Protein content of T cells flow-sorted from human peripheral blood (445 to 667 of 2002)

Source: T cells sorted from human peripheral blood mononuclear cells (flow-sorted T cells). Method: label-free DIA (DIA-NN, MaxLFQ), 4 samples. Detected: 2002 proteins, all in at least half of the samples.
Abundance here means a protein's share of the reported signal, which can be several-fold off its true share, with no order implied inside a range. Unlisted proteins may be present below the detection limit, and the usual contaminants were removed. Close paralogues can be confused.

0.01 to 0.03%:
ACADVL (Very long-chain specific acyl-CoA dehydrogenase, mitochondrial); ACAT2 (Acetyl-CoA acetyltransferase, cytosolic); ACTR1A (Alpha-centractin); ADD3 (Gamma-adducin); AHCY (Adenosylhomocysteinase); AIFM1 (Apoptosis-inducing factor 1, mitochondrial); AP1B1 (AP-1 complex subunit beta-1); APMAP (Adipocyte plasma membrane-associated protein); ARAP1 (Arf-GAP with Rho-GAP domain, ANK repeat and PH domain-containing protein 1); ARHGEF1 (Rho guanine nucleotide exchange factor 1); ARL6IP5 (PRA1 family protein 3); ASAH1 (Acid ceramidase); ATIC (Bifunctional purine biosynthesis protein ATIC); ATP1A1 (Sodium/potassium-transporting ATPase subunit alpha-1); ATP5F1C (ATP synthase F(1) complex subunit gamma, mitochondrial); ATP6V1E1 (V-type proton ATPase subunit E 1).
B2M (Beta-2-microglobulin); BCAP31 (B-cell receptor-associated protein 31); C1QBP (Complement component 1 Q subcomponent-binding protein, mitochondrial); CAND1 (Cullin-associated NEDD8-dissociated protein 1); CANX (Calnexin); CAPNS1 (Calpain small subunit 1); CAPZA2 (F-actin-capping protein subunit alpha-2); CAST (Calpastatin); CBX1 (Chromobox protein homolog 1); CBX3 (Chromobox protein homolog 3); CCAR2 (Cell cycle and apoptosis regulator protein 2); CCT3 (T-complex protein 1 subunit gamma); CCT7 (T-complex protein 1 subunit eta); CD44 (CD44 antigen); CD48 (CD48 antigen); CDC37 (Hsp90 co-chaperone Cdc37).
CHCHD3 (MICOS complex subunit MIC19); CHMP4B (Charged multivesicular body protein 4b); COPB2 (Coatomer subunit beta'); CORO7 (Coronin-7); CRYZ (Quinone oxidoreductase); CSK (Tyrosine-protein kinase CSK); CSTB (Cystatin-B); CTSB (Cathepsin B); CTSS (Cathepsin S); DAZAP1 (DAZ-associated protein 1); DDB1 (DNA damage-binding protein 1); DDX1 (ATP-dependent RNA helicase DDX1); DGKA (Diacylglycerol kinase alpha); DIAPH1 (Protein diaphanous homolog 1); DLD (Dihydrolipoyl dehydrogenase, mitochondrial); DLST (Dihydrolipoyllysine-residue succinyltransferase component of 2-oxoglutarate dehydrogenase complex, mitochondrial).
DNAJC8 (DnaJ homolog subfamily C member 8); DPP7 (Dipeptidyl peptidase 2); ECH1 (Delta(3,5)-Delta(2,4)-dienoyl-CoA isomerase, mitochondrial); ECHS1 (Enoyl-CoA hydratase, mitochondrial); EEF1B2 (Elongation factor 1-beta); EFHD2 (EF-hand domain-containing protein D2); EFTUD2 (116 kDa U5 small nuclear ribonucleoprotein component); EHD1 (EH domain-containing protein 1); EIF3B (Eukaryotic translation initiation factor 3 subunit B); EIF3H (Eukaryotic translation initiation factor 3 subunit H); EIF4H (Eukaryotic translation initiation factor 4H); EMD (Emerin); EML4 (Echinoderm microtubule-associated protein-like 4); ENO2 (Gamma-enolase); EPRS1 (Bifunctional glutamate/proline--tRNA ligase); ESYT1 (Extended synaptotagmin-1).
ETFB (Electron transfer flavoprotein subunit beta); EVL (Ena/VASP-like protein); FAM98B (Protein FAM98B); FARSA (Phenylalanine--tRNA ligase alpha subunit); FKBP3 (Peptidyl-prolyl cis-trans isomerase FKBP3); FKBP5 (Peptidyl-prolyl cis-trans isomerase FKBP5); FMNL1 (Formin-like protein 1); FNBP1 (Formin-binding protein 1); GALM (Galactose mutarotase); GALT (Galactose-1-phosphate uridylyltransferase); GDI1 (Rab GDP dissociation inhibitor alpha); GFUS (GDP-L-fucose synthase); GGH (Gamma-glutamyl hydrolase); GMFG (Glia maturation factor gamma); GNAI3 (Guanine nucleotide-binding protein G(i) subunit alpha-3); GOT2 (Aspartate aminotransferase, mitochondrial).
GPX4 (Phospholipid hydroperoxide glutathione peroxidase GPX4); GRAP2 (GRB2-related adapter protein 2); GSDMA (Gasdermin-A); HADH (Hydroxyacyl-coenzyme A dehydrogenase, mitochondrial); HADHA (Trifunctional enzyme subunit alpha, mitochondrial); HAGH (Hydroxyacylglutathione hydrolase, mitochondrial); HCFC1 (Host cell factor 1); HCK (Tyrosine-protein kinase HCK); HDAC1 (Histone deacetylase 1); HEBP2 (Heme-binding protein 2); HEXB (Beta-hexosaminidase subunit beta); HINT1 (Adenosine 5'-monophosphoramidase HINT1); HMGN2 (Non-histone chromosomal protein HMG-17); HMGN4 (High mobility group nucleosome-binding domain-containing protein 4); HNRNPH3 (Heterogeneous nuclear ribonucleoprotein H3); HNRNPR (Heterogeneous nuclear ribonucleoprotein R).
HSD17B10 (3-hydroxyacyl-CoA dehydrogenase type-2); IAH1 (Isoamyl acetate-hydrolyzing esterase 1 homolog); IDH1 (Isocitrate dehydrogenase [NADP] cytoplasmic); ILF3 (Interleukin enhancer-binding factor 3); IMMT (MICOS complex subunit MIC60); IMPA1 (Inositol monophosphatase 1); KRAS (GTPase KRas); LANCL1 (Glutathione S-transferase LANCL1); LCP2 (Lymphocyte cytosolic protein 2); LRRFIP1 (Leucine-rich repeat flightless-interacting protein 1); LSM8 (U6 snRNA-associated Sm-like protein LSm8); LUC7L2 (Putative RNA-binding protein Luc7-like 2); MAP2K1 (Dual specificity mitogen-activated protein kinase kinase 1); MAP4 (Microtubule-associated protein 4); MAPK1 (Mitogen-activated protein kinase 1); MAPRE1 (Microtubule-associated protein RP/EB family member 1).
MNDA (Myeloid cell nuclear differentiation antigen); MTPN (Myotrophin); MYO1G (Unconventional myosin-Ig); NAP1L1 (Nucleosome assembly protein 1-like 1); NCF2 (Neutrophil cytosol factor 2); NDUFA4 (Cytochrome c oxidase subunit NDUFA4); NDUFS1 (NADH-ubiquinone oxidoreductase 75 kDa subunit, mitochondrial); NME1 (Nucleoside diphosphate kinase A); NME3 (Nucleoside diphosphate kinase 3); NNT (NAD(P) transhydrogenase, mitochondrial); NONO (Non-POU domain-containing octamer-binding protein); NOP56 (Nucleolar protein 56); NOP58 (Nucleolar protein 58); NPEPPS (Puromycin-sensitive aminopeptidase); NUCKS1 (Nuclear ubiquitous casein and cyclin-dependent kinase substrate 1); NUP50 (Nuclear pore complex protein Nup50).
OTUB1 (Ubiquitin thioesterase OTUB1); PACS1 (Phosphofurin acidic cluster sorting protein 1); PAFAH1B1 (Platelet-activating factor acetylhydrolase IB subunit beta); PAK2 (Serine/threonine-protein kinase PAK 2); PCMT1 (Protein-L-isoaspartate(D-aspartate) O-methyltransferase); PDAP1 (28 kDa heat- and acid-stable phosphoprotein); PDCD6IP (Programmed cell death 6-interacting protein); PDHB (Pyruvate dehydrogenase E1 component subunit beta, mitochondrial); PDIA4 (Protein disulfide-isomerase A4); PDIA6 (Protein disulfide-isomerase A6); PFKL (ATP-dependent 6-phosphofructokinase, liver type); PGLS (6-phosphogluconolactonase); PGM1 (Phosphoglucomutase-1); PPP1CA (Serine/threonine-protein phosphatase PP1-alpha catalytic subunit); PPP2R1A (Serine/threonine-protein phosphatase 2A 65 kDa regulatory subunit A alpha isoform); PPP6R1 (Serine/threonine-protein phosphatase 6 regulatory subunit 1).
PRKACA (cAMP-dependent protein kinase catalytic subunit alpha); PRKAR1A (cAMP-dependent protein kinase type I-alpha regulatory subunit); PRKDC (DNA-dependent protein kinase catalytic subunit); PRPSAP2 (Phosphoribosyl pyrophosphate synthase-associated protein 2); PSIP1 (PC4 and SFRS1-interacting protein); PSMC2 (26S proteasome regulatory subunit 7); PSMD13 (26S proteasome non-ATPase regulatory subunit 13); PSMD2 (26S proteasome non-ATPase regulatory subunit 2); PSMD4 (26S proteasome non-ATPase regulatory subunit 4); PYGL (Glycogen phosphorylase, liver form); RAB14 (Ras-related protein Rab-14); RAB5C (Ras-related protein Rab-5C); RAD23B (UV excision repair protein RAD23 homolog B); RBM14 (RNA-binding protein 14); RBM8A (RNA-binding protein 8A); RCC2 (Protein RCC2).
RECQL (ATP-dependent DNA helicase Q1); RPA2 (Replication protein A 32 kDa subunit); RPL10 (Large ribosomal subunit protein uL16); RPL14 (Large ribosomal subunit protein eL14); RPL36AL (Ribosomal protein eL42-like); RPL38 (Large ribosomal subunit protein eL38); RPN1 (Dolichyl-diphosphooligosaccharide--protein glycosyltransferase subunit 1); RPN2 (Dolichyl-diphosphooligosaccharide--protein glycosyltransferase subunit 2); RPS23 (Small ribosomal subunit protein uS12); RPS27 (Small ribosomal subunit protein eS27); RTCB (RNA-splicing ligase RtcB homolog); RUVBL2 (RuvB-like 2); S100A10 (Protein S100-A10); SAP18 (Histone deacetylase complex subunit SAP18); SDHB (Succinate dehydrogenase [ubiquinone] iron-sulfur subunit, mitochondrial); SEPHS1 (Selenide, water dikinase 1).
SERBP1 (SERPINE1 mRNA-binding protein 1); SF3A1 (Splicing factor 3A subunit 1); SF3B2 (Splicing factor 3B subunit 2); SF3B3 (Splicing factor 3B subunit 3); SH3BP1 (SH3 domain-binding protein 1); SH3KBP1 (SH3 domain-containing kinase-binding protein 1); SIPA1 (Signal-induced proliferation-associated protein 1); SKAP1 (Src kinase-associated phosphoprotein 1); SNRNP70 (U1 small nuclear ribonucleoprotein 70 kDa); SNRPA1 (U2 small nuclear ribonucleoprotein A'); SNU13 (NHP2-like protein 1); SPN (Leukosialin); SRP14 (Signal recognition particle 14 kDa protein); STK26 (Serine/threonine-protein kinase 26); STK4 (Serine/threonine-protein kinase 4); STOML2 (Stomatin-like protein 2, mitochondrial).
TARDBP (TAR DNA-binding protein 43); TBCB (Tubulin-folding cofactor B); TCEA1 (Transcription elongation factor A protein 1); THUMPD1 (THUMP domain-containing protein 1); TMEM109 (Voltage-gated monoatomic cation channel TMEM109); TMEM43 (Transmembrane protein 43); TMOD3 (Tropomodulin-3); TMX1 (Thioredoxin-related transmembrane protein 1); TPP1 (Tripeptidyl-peptidase 1); TRA2B (Transformer-2 protein homolog beta); TRAF3IP3 (TRAF3-interacting JNK-activating modulator); TRBC2/TRBC1/TRB (T cell receptor beta constant 2); TSN (Translin); TSPO (Translocator protein); TYMP (Thymidine phosphorylase); U2AF1 (Splicing factor U2AF 35 kDa subunit).
UBE2I (SUMO-conjugating enzyme UBC9); UBE2L3 (Ubiquitin-conjugating enzyme E2 L3); UBE2V1 (Ubiquitin-conjugating enzyme E2 variant 1); UBTF (Nucleolar transcription factor 1); USP14 (Ubiquitin carboxyl-terminal hydrolase 14); USP5 (Ubiquitin carboxyl-terminal hydrolase 5); VAMP8 (Vesicle-associated membrane protein 8); VAT1 (Synaptic vesicle membrane protein VAT-1 homolog); VCL (Vinculin); VDAC3 (Non-selective voltage-gated ion channel VDAC3); VPS29 (Vacuolar protein sorting-associated protein 29); YARS1 (Tyrosine--tRNA ligase, cytoplasmic); YWHAH (14-3-3 protein eta); ZNF207 (BUB3-interacting and GLEBS motif-containing protein ZNF207); ZYX (Zyxin).